Med8, Mediator of RNA polymerase II transcription subunit 8 in Mus musculus

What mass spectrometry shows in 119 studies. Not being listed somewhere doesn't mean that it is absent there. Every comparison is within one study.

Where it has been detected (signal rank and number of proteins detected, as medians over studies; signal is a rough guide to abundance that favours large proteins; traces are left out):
- pancreatic cancer cells: rank 1900 of 7100 (1 study)
- E0771 cells: rank 2400 of 6000 (1 study)
- immortalized bone marrow-derived macrophages: rank 2400 of 5700 (2 studies, 1600 to 3300)
- spermatocytes: rank 2700 of 7000 (1 study)
- blood progenitor cells: rank 3100 of 8300 (1 study)
- hematopoietic progenitor cells: rank 2900 of 6600 (1 study)
- KP-1 cells: rank 2200 of 3600 (1 study)
- KPK cells: rank 2200 of 3700 (1 study)
- pelvis: rank 3000 of 6100 (1 study)
- BV-2 cells: rank 3200 of 7100 (2 studies, 1700 to 4800)
- femur: rank 3100 of 6200 (1 study)
- forearm bone: rank 3200 of 6400 (1 study)
- BMA3.1A7 cells: rank 3000 of 5500 (1 study)
- mIMCD3 cells: rank 3000 of 5400 (1 study)
- pancreatic epithelial cells: rank 3000 of 5400 (1 study)
- bone marrow inflammatory monocytes: rank 3400 of 6700 (1 study)
- embryo head: rank 3600 of 7400 (1 study)
- round spermatids: rank 3300 of 6100 (2 studies, 3100 to 3400)
- embryonic stem cells: rank 3300 of 6100 (13 studies, middle half 2900 to 3700)
- splenic red pulp macrophages: rank 3400 of 6400 (1 study)
- activated B cells: rank 3800 of 7800 (2 studies, 2800 to 4800)
- liver: rank 3500 of 6400 (6 studies, 1300 to 4300)
- MIN6 cells: rank 4000 of 8300 (1 study)
- colon epithelium (Mus musculus with Citrobacter rodentium): rank 3500 of 6300 (1 study)
- Ba/F3 cells: rank 3300 of 5700 (1 study)
- lymph node T cells: rank 3700 of 7000 (1 study)
- activated splenocytes: rank 3200 of 5000 (1 study)
- colon epithelial cells: rank 3900 of 7300 (2 studies, 3600 to 4200)
- mast cells: rank 3700 of 6600 (1 study)
- embryonic cerebral cortex: rank 3600 of 6200 (2 studies, 3300 to 3900)
- embryonic fibroblasts: rank 3800 of 6800 (9 studies, middle half 3200 to 4400)
- spermatogonia: rank 3500 of 5900 (2 studies, 3100 to 4000)
- ovary: rank 4100 of 7900 (1 study)
- testis: rank 4300 of 8500 (4 studies, 3700 to 7000)
- LLC cells: rank 3400 of 5500 (1 study)
- Neuro-2a cells: rank 4000 of 7200 (2 studies, 3300 to 4600)
- gastruloids: rank 3500 of 5500 (1 study)
- astrocytes: rank 3700 of 6200 (1 study)
- CD4+ T cells: rank 4000 of 7100 (5 studies, 2600 to 4200)
- AML cells: rank 3600 of 5600 (1 study)
- MutuDC cells: rank 3900 of 6400 (1 study)
- somites: rank 4200 of 7500 (1 study)
- prefrontal cortex: rank 3900 of 6400 (1 study)
- J774A.1 cells: rank 3700 of 5900 (1 study)
- CD8+ T cells: rank 4100 of 7000 (6 studies, 3000 to 4400)
- microglia: rank 3900 of 6300 (1 study)
- B16-F10 cells: rank 4200 of 7400 (1 study)
- posterior presomitic mesoderm: rank 4300 of 7400 (1 study)
- retina: rank 4400 of 7700 (1 study)
- anterior presomitic mesoderm: rank 4500 of 7500 (1 study)
- forebrain: rank 4500 of 7600 (1 study)
- B cells: rank 4300 of 7000 (2 studies, 4200 to 4500)
- glomeruli: rank 5100 of 9700 (1 study)
- ML-1 cells: rank 4400 of 7100 (1 study)
- T cells: rank 4300 of 6800 (2 studies, 3600 to 5000)
- Th17 cells: rank 4100 of 6000 (1 study)
- RAW264.7 cells: rank 4200 of 6200 (1 study)
- primary myoblasts: rank 4200 of 6000 (1 study)
- spinal cord stem cell cultures: rank 4700 of 7700 (1 study)
- cortical neurons: rank 4800 of 7700 (2 studies, 4800 to 4900)
- lung fibroblasts: rank 4700 of 7100 (1 study)
- pluripotent stem cells: rank 4700 of 7000 (1 study)
- hepatoma cells: rank 5200 of 8600 (1 study)
- spleen: rank 5100 of 8300 (3 studies, 4300 to 5400)
- cytotoxic T cells: rank 4600 of 6800 (3 studies, 4500 to 4600)
- small intestine: rank 4700 of 6900 (1 study)
- bone marrow-derived macrophages: rank 5000 of 7800 (1 study)
- peritoneal macrophages: rank 4700 of 6800 (1 study)
- thymus: rank 5200 of 7900 (2 studies, 4800 to 5500)
- fibroblasts: rank 5400 of 7900 (1 study)
- Hepa 1-6 cells: rank 5400 of 7800 (1 study)
- kidney glomerulus: rank 5800 of 8800 (1 study)
- brain: rank 6200 of 9700 (2 studies, 5900 to 6400)

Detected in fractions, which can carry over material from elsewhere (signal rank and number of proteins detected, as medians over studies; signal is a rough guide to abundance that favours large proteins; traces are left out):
- embryonic stem cells, nucleus: rank 2000 of 6700 (1 study)
- kidney, nuclear extract: rank 2100 of 7200 (1 study)

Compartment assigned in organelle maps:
- nucleus, non-chromatin: E14TG2a cells
- nucleus, including nuclear pore complex: cortical neurons

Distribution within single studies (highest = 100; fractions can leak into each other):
- fractions of neural stem cells: nucleus 100, whole 41, cytosol 27

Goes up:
- primary B cells from mouse lymph nodes, activated in culture; LPS + IL-4 stimulation vs naive: 2.6× (n=3)
- EpCAM+ colonic epithelial cells sorted from distal colon of C57BL/6 mice; CRM12 C. rodentium-attached cells (6 dpi) vs uninfected: 1.4× (n=3)
- immortalized mouse embryonic fibroblasts; Clpp knockout vs control, both with non-targeting siRNA: quantified only in CLPP KO (n=3)
- immortalized mouse embryonic fibroblasts; Clpp knockout plus Lonp1 knockdown vs control: quantified only in CLPP KO + LONP1 KD (n=3)
- intestinal epithelial cells isolated from the colon of mice; wild-type Citrobacter rodentium infection vs uninfected: 1.5× (n=2)

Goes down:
- brain of C57BL/6J mice; 4 weeks vs 1 week of age: 2.2× (n=9)
- Slc33a1 knockout KPK mouse lung cancer cells; Slc33a1 knockout with empty vector vs Slc33a1 cDNA add-back: 1.3× (n=3)
- cultured primary mouse mast cells; IgE, IL-4 and IL-33 vs untreated: 1.5× (n=4)
- oocytes isolated from mouse ovaries; postnatal day 5 vs day 2: 2.8× (n=6)

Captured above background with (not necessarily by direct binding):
- streptavidin pull-downs from mouse embryonic stem cells expressing a p300 proximity-labelling fusion; biotin-labelled p300 proximity pull-down vs no-biotin control: quantified only in Plus biotin (n=6)
- streptavidin pull-downs from mouse gastruloids expressing a p300 proximity-labelling fusion; biotin-labelled p300 proximity pull-down vs no-biotin control: 3.3× (n=3)

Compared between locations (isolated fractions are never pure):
- Mus musculus nuclear extract; lung vs liver, ZT7: 3× lower (n=3)
- mouse neural stem cells; nucleus vs whole cell input: 2.5× higher (n=4)
- mouse neural stem cells; nucleus vs cytosol: 3.6× higher (n=4)

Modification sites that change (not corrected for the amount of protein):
- S82 phosphorylation (Q9D7W5): mouse embryonic stem cells grown in SILAC medium; etoposide (0.5 µM, 4 h) vs untreated: 1.9× higher (n=2)